Cysteine sulfinic acid

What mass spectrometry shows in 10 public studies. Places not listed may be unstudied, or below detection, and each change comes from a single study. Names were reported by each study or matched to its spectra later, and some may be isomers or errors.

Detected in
- eggs (Aedes albopictus)	1 study
- induced neurons (Homo sapiens)	1 study
- saliva (Homo sapiens)	1 study
- MIA PaCa-2 cells (Homo sapiens)	1 study
- gut (Mus musculus)	1 study
- cecum (Mus musculus)	1 study
- liver (Mus musculus)	1 study
- cultured cells (Streptococcus gordonii)	1 study
- cultured cells (Streptococcus mutans)	1 study
- cultured cells (Streptococcus oralis)	1 study
- small intestine contents (microbial community with Mus musculus)	1 study

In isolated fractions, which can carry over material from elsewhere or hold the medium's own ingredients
- cardiac fibroblasts, culture medium (Homo sapiens)	1 study

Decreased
- cecal contents of BALB/c mice colonized with a 14-member synthetic human gut microbiota vs cecal contents of germ-free BALB/c mice | 14SM colonization vs germ-free, both on fiber-free diet | quantified only in GF fiber-free (n=4)
- Streptococcus gordonii DL1 cells grown in chemically defined medium with 0.2% glucose | 5% D-tagatose vs no D-tagatose, both with 0.2% glucose | 3.2x (n=4)